Insulin-like growth factor-binding protein 4 (IGFBP4) in Equus caballus [F7B7A1]

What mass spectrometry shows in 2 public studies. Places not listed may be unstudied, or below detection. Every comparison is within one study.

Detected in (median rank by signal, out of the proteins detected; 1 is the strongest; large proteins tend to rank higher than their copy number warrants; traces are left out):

  synovial fluid; no. 430 of 670 (1 study)
  common digital extensor tendon; no. 2500 of 3800 (1 study)
  deep digital flexor tendon; no. 2700 of 3900 (1 study)
  superficial digital flexor tendon; no. 2900 of 4600 (1 study)